NUAK family SNF1-like kinase 2 (Nuak2), Mus musculus

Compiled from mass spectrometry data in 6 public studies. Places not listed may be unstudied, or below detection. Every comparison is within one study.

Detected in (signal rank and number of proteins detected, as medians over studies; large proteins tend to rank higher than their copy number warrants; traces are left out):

spinal cord macrophages: rank 4800 of 8400 (1 study)
IMG microglial cells: rank 5100 of 8300 (1 study)

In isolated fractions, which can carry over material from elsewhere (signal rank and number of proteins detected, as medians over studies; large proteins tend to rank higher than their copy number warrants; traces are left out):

B16-F10 cells, extracellular vesicles: rank 97 of 1500 (1 study)
B16-F1 cells, extracellular vesicles: rank 110 of 1500 (1 study)
B16-F1R2 cells, extracellular vesicles: rank 410 of 1500 (1 study)

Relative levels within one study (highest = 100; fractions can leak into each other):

fractions of neural stem cells: cytosol 100, whole 45, nucleus 12

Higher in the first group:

anti-CD40 (40 h) vs naive [B cells purified from lymph nodes of adult C57BL/6 mice]: quantified only in CD40 (n=3)

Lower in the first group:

Compound 27 Elovl1 inhibitor (5 days) vs vehicle [cytoplasmic fraction of bone marrow cells from INR leukemic mice co-cultured with bone marrow endothelial cells]: 1.6-fold (n=3)

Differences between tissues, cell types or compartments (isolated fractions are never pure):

nucleus vs whole cell input [mouse neural stem cells]: 3.6-fold lower (n=4)
nucleus vs cytosol [mouse neural stem cells]: 8.7-fold lower (n=4)